== Prm (Paramyosin, long form) in Drosophila melanogaster ==

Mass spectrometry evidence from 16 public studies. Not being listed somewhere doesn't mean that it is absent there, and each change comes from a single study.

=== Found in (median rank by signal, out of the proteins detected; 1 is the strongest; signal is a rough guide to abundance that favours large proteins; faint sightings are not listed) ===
• female reproductive tract: no. 7 of 1700 (1 study)
• flight muscle: no. 11 of 2200 (1 study)
• prepupa: no. 20 of 6900 (1 study)
• whole body: no. 31 of 3100 (3 studies, 11 to 73)
• larva: no. 49 of 5100 (2 studies, 26 to 72)
• head: no. 71 of 5300 (3 studies, 23 to 150)
• midgut: no. 40 of 1400 (3 studies, 39 to 220)
• testis: no. 240 of 5700 (1 study)
• male accessory gland: no. 160 of 1500 (1 study)
• trachea: no. 370 of 700 (1 study)

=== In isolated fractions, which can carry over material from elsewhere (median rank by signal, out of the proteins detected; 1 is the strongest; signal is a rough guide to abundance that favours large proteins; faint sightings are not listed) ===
• brain, mitochondria: no. 120 of 2000 (1 study)
• embryo, nuclear matrix: no. 290 of 1300 (1 study)

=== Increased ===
• salm knockdown vs wild type, in indirect flight muscles of adult Drosophila melanogaster: 4.2x (n=2)

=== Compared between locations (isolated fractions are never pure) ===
• jump muscle vs flight muscle, in Drosophila melanogaster: 4.3x higher (n=2)